# Oxylipins in blood plasma of sedentary female F344 rats

Blood plasma was collected from adult female Fischer 344 rats that served as sedentary controls in an eight-week treadmill endurance training study. These controls were placed on a stationary treadmill on a similar schedule to the trained animals. Oxylipins, the oxidized signalling lipids made from polyunsaturated fatty acids, were measured with a targeted panel.

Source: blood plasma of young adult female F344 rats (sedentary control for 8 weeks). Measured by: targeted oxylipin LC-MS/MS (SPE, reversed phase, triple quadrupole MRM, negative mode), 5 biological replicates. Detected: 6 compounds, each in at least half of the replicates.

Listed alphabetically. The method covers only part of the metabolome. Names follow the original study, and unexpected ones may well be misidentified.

  11,12-EpETrE
  12-HETE
  13-HODE
  9,10-DiHOME
  9-HETE
  9-HODE

The species listed derive from two parent fatty acids. Linoleic acid gives rise to 9- and 13-HODE and 9,10-DiHOME, while arachidonic acid yields 9- and 12-HETE and the epoxide 11,12-EpETrE. Because 12-HETE is largely made by platelet 12-lipoxygenase, its plasma level can depend on how the blood was handled.